## NIR, Ferredoxin--nitrite reductase, chloroplastic in Zea mays

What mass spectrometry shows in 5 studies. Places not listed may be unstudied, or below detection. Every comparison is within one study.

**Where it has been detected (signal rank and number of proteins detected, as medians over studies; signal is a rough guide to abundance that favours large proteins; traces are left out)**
• root	rank 540 of 2200 (3 studies, 340 to 890)
• leaf	rank 590 of 1200 (1 study)

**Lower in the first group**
• drought (10 days) vs well-watered, in inbred B73 [RuBisCO-depleted leaf extracts of maize inbred B73]: 4.1x (n=3)